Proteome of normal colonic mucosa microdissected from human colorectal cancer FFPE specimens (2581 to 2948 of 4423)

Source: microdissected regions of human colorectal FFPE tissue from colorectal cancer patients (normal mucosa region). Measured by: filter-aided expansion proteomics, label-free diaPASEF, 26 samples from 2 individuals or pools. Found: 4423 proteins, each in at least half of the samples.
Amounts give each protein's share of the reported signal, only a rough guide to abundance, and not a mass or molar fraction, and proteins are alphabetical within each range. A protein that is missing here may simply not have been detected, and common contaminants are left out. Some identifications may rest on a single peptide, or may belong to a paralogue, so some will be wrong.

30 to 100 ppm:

ABCF3
ABI3
ACAP1
ACP2
ACSF2
ACSM3
AGPAT3
AGPS
AGRN
AHCTF1
AHSG
AIMP2
ALAD
ALDH1A3
ALDH4A1
ALOX5
APAF1
APP
ARID1A
ASCC3
ASH2L
ATG16L2
ATL2
ATP6V1H
ATXN3
AUP1
AVL9
B3GAT3
B3GNT6
B3GNT7
BCAP29
BCKDK
BLMH
BLVRA
BORCS7
BRCC3
C19orf25
CACYBP
CAMK1
CAPZA1
CAV1
CBFB
CBX1
CD177
CD59
CDK1
CDS1
CERS2
CERS6
CHMP4C
CHTOP
CIAO1
CLASP1
CLASP2
CLP1
CLYBL
CNOT9
CNPY3
COL2A1
COX7B
CPSF3
CPVL
CSNK2A1
CST6
CYBB
CYGB
CZIB
DCAF1
DCTN4
DENND1A
DGUOK
DHRS1
DHRS11
DNAAF1
DNASE2
DOCK5
DSTN
DYRK1A
EBP
ECPAS
EHBP1L1
EHD3
EIF2B1
EIF3D
EIF4A2
EIF5B
EIF6
ELMO1
EMC8
EPB41L3
EPS15
EPS8L1
ETV6
EXOSC5
F12
FABP2
FAF1
FAM136A
FAM3C
FARP2
FDX1
FEN1
FLYWCH2
FNBP1
FNBP1L
FNDC3A
FRZB
FTL
FYB1
GATB
GIMAP4
GIT1
GLB1
GLCE
GM2A
GNG10
GNPAT
GOLM2
GPHN
GRSF1
GSDMD
GTF2F2
GUK1
GZMK
H2AC4
HDHD3
HEXA
HINT2
HK2
HMBS
HMGA1
HOOK1
HOOK3
HSPB6
IFI16
IKZF3
INTS13
IRAK4
JAK1
KBTBD11
KGD4
KLKB1
KPNA1
KPNA4
KPNA6
LAMC2
LARP1
LCP2
LDB1
LEFTY2
LEMD3
LGI1
LMCD1
LPCAT4
LRRK1
LSM7
LTBP2
LTBP4
LTF
M6PR
MACROD1
MACROH2A2
MAGEB10
MAN1A1
MAPRE2
MAVS
MCM4
MDP1
METAP1
METAP2
METTL14
MFAP5
MFN2
MICAL3
MIPEP
MLYCD
MMS19
MOB1A
MOB4
MON2
MRPL10
MRPL15
MRPL16
MRPL20
MRPL37
MRPL50
MRPS12
MRPS18A
MRPS5
MTARC2
MTHFD1L
MTIF2
MTX1
MYADM
MYH10
NAA25
NAPG
NARS2
NCBP3
NCF2
NCOR1
NDUFA12
NDUFA8
NDUFAB1
NDUFB5
NEMF
NEO1
NES
NGEF
NMNAT1
NOP58
NPTN
NRP1
NUCB2
NUDT5
NUP155
NUP54
NXPE4
OCIAD2
ORMDL3
OXA1L
PABPC4
PALM2AKAP2
PARL
PARN
PARP9
PARS2
PARVA
PBRM1
PBXIP1
PDCD11
PDLIM5
PDS5A
PELO
PGGT1B
PHGDH
PIGK
PIP4K2A
PIP4K2C
PITRM1
PLEKHA5
PLS3
PM20D2
PPL
PPM1F
PPP1R12C
PPP6R1
PPP6R2
PRKAR2B
PRMT1
PTK2
PTK7
PTP4A1
PTPRA
PYCR1
PYCR3
PYROXD2
RAB4B
RABEP2
RABGGTA
RAD21
RAE1
RANBP10
RASAL3
RBCK1
RBM28
RBP1
RDH11
REEP6
REG4
RFC1
RFC2
RIMOC1
RIOX1
RNASE2
RNF185
RPS6KA1
RUFY1
S100A16
SAFB2
SAG
SAP130
SART1
SCAMP3
SCO2
SDF2L1
SELENOT
SEPTIN1
SERPINF1
SETDB1
SF1
SH2D3A
SH3PXD2A
SKOR1
SLBP
SLC1A5
SLC39A11
SLC3A2
SLC4A4
SLMAP
SMPD4
SORL1
SPINK1
SRP14
SRPK2
SRRM1
SSRP1
STAG1
STAG2
STXBP1
STXBP5
SUDS3
SUMO3
SURF6
SYNE1
TANK
TBXAS1
TC2N
TFRC
THOC2
THUMPD3
TMEM109
TMEM97
TMOD3
TMX3
TNC
TOM1
TOM1L2
TP53BP1
TPM2
TRA2B
TRAFD1
TRAM1
TRAPPC3
TRIM4
TRIQK
TRRAP
TUBB3
U2AF2
UBAP2L
UBE2L3
UBE2Z
UBE3A
UBE3C
UBR1
UFD1
URB2
USP16
USP39
VAPA
VMP1
VPS11
VPS18
VPS26A
VPS33B
VPS41
VPS45
VPS53
VPS72
WASL
WDR12
WIPF2
WIPI1
YBX1
ZFR
ZPR1
ZW10
ZZEF1